Fus RNA binding protein (Fus) in Rattus norvegicus [Q5PQK2]

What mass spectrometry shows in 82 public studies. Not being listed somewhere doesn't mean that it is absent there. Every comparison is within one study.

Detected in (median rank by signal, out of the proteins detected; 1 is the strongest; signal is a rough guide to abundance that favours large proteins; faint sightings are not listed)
NR8383 cells: no. 230 of 6000 (1 study)
atrial cardiomyocytes: no. 240 of 4400 (1 study)
bone marrow mesenchymal stromal cells: no. 310 of 7300 (1 study)
testis: no. 250 of 4400 (2 studies, 230 to 270)
thymus: no. 240 of 3800 (1 study)
R28 cells: no. 250 of 4200 (1 study)
lung: no. 350 of 7600 (2 studies, 310 to 390)
glomerulus: no. 310 of 6200 (1 study)
INS-1 cells: no. 280 of 5000 (1 study)
cultured neuronal cells: no. 430 of 6300 (1 study)
ovary: no. 270 of 2400 (1 study)
heart primordium: no. 500 of 7200 (1 study)
ependymal cells: no. 240 of 1100 (1 study)
astrocytes: no. 460 of 3700 (1 study)
INS-1E cells: no. 610 of 6300 (2 studies, 470 to 740)
submandibular gland: no. 530 of 4700 (1 study)
nucleus accumbens: no. 610 of 5900 (2 studies, 480 to 750)
PC12 cells: no. 510 of 3700 (2 studies, 500 to 510)
primitive heart tube: no. 720 of 7100 (1 study)
cerebellum molecular layer: no. 630 of 5100 (1 study)
kidney tubules: no. 700 of 5900 (1 study)
oligodendrocyte precursor cells: no. 540 of 3400 (1 study)
kidney: no. 730 of 6200 (4 studies, 650 to 810)
RCS cells: no. 560 of 3400 (1 study)
cortical neurons: no. 560 of 3300 (2 studies, 480 to 640)
medial amygdala: no. 770 of 4500 (1 study)
brain: no. 740 of 3600 (4 studies, 430 to 1100)
cerebellar white matter: no. 900 of 4900 (1 study)
skeletal muscle: no. 800 of 3400 (1 study)
frontal cortex: no. 1000 of 5800 (2 studies, 760 to 1300)
cardiomyocytes: no. 920 of 4200 (2 studies, 780 to 1000)
hippocampus: no. 1000 of 4400 (9 studies, middle half 890 to 1100)
trigeminal ganglion: no. 1000 of 4800 (1 study)
neocortex: no. 880 of 3300 (1 study)
liver: no. 980 of 3900 (6 studies, 710 to 2000)
periodontal ligament: no. 400 of 600 (1 study)
neurointermediate lobe of pituitary: no. 1400 of 7400 (2 studies, 1000 to 1700)
colon: no. 720 of 1800 (1 study)
cardiac fibroblasts: no. 940 of 2800 (1 study)
spermatids: no. 1200 of 4200 (1 study)
spermatocytes: no. 1300 of 4300 (1 study)
heart: no. 1300 of 4200 (9 studies, middle half 1100 to 1400)
liver microtissues: no. 580 of 880 (1 study)
right atrium: no. 1500 of 5700 (1 study)
visual cortex: no. 880 of 1900 (1 study)
medial prefrontal cortex: no. 1500 of 4500 (1 study)
cerebral cortex: no. 1400 of 3900 (1 study)
left atrium: no. 1700 of 5600 (1 study)
Sertoli cells: no. 1600 of 4400 (1 study)
cardiomyocyte-neuron co-culture: no. 1200 of 2500 (1 study)
heart left ventricle: no. 1400 of 3300 (4 studies, 780 to 1900)
spinal dorsal horn: no. 1000 of 1700 (1 study)
left ventricle: no. 1800 of 5400 (1 study)
right ventricle: no. 1900 of 5300 (1 study)
spinal cord: no. 2400 of 6700 (2 studies, 1800 to 3100)
primary hepatocytes: no. 1400 of 2200 (1 study)

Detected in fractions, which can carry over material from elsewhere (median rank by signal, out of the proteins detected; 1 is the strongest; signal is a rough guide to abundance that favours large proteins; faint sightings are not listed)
INS-1E cells, nucleus: no. 270 of 9300 (1 study)
forebrain, nucleus: no. 84 of 850 (1 study)
INS-1E cells, membranes: no. 470 of 9300 (1 study)
liver, microsomes: no. 400 of 5400 (1 study)
cultured neuronal cells, culture medium: no. 390 of 2900 (1 study)
L6 myoblasts, membranes: no. 690 of 6200 (1 study)
hippocampus, synaptoneurosomes: no. 860 of 3800 (1 study)

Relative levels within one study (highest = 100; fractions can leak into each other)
testis 100, lung 72, kidney 43, skeletal muscle 32
testis 100, brain 53, kidney 42, liver 39
fractions of INS-1E cells: nucleus 100, membranes 34, whole 20, cytoplasm 3

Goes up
pork protein diet vs casein diet [liver of male Sprague-Dawley rats]: 1.9× (n=10)
Torin1 vs untreated, wild type [rat RCS chondrosarcoma cells]: 1.5× (n=4)
Torin1 vs untreated, Fam134a knockout [rat RCS chondrosarcoma cells]: 1.6× (n=4)

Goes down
1 day of differentiation vs undifferentiated myoblasts [membrane-enriched fraction of rat L6 myoblast cell line differentiated into myotubes]: 1.4× (n=3)
3 days of differentiation vs undifferentiated myoblasts [membrane-enriched fraction of rat L6 myoblast cell line differentiated into myotubes]: 1.6× (n=3)
7-day myotubes vs undifferentiated myoblasts [membrane-enriched fraction of rat L6 myoblast cell line differentiated into myotubes]: 1.6× (n=3)
morphine (10 mg/kg daily, 10 days) vs saline control [liver microsomal fraction of adult male Wistar rats]: 2.1× (n=3)
3 h after oleic acid vs before treatment [lung tissue of rats]: 1.8× (n=3)

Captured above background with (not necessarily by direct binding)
catalytically inactive Tent5a M1 pull-down vs uninduced control pull-down [anti-HA pull-downs from rat INS-1E cells]: quantified only in Tent5a M1 (n=4)

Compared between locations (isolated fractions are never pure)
cytoplasm vs total lysate [Rattus norvegicus INS-1E cells]: 10× lower (n=3)
nucleus vs total lysate [Rattus norvegicus INS-1E cells]: 4.8× higher (n=3)
lung vs kidney [Rattus norvegicus]: 1.5× higher (n=4)
testis vs kidney [Rattus norvegicus]: 2.3× higher (n=4)
testis vs liver [Rattus norvegicus]: 2.6× higher (n=3)

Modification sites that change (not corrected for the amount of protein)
S229 phosphorylation (D3ZSS1): DNP vs untreated [differentiated rat L6 myotubes]: 1.9× lower (n=4)